**Sus scrofa SRPX (Uncharacterized protein) [A0A5G2QHA9]**

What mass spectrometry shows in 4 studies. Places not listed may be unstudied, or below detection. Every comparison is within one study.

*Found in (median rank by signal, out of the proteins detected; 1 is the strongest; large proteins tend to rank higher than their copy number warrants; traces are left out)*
- articular cartilage [rank 120 of 520 (1 study)]
- artery [rank 1200 of 2100 (1 study)]
- granulosa cells [rank 2000 of 4300 (1 study)]
- breast [rank 1500 of 2200 (1 study)]
- lung [rank 4200 of 6100 (1 study)]

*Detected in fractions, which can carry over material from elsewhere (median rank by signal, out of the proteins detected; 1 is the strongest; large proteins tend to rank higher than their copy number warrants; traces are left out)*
- breast, decellularized extracellular matrix [rank 120 of 1300 (1 study)]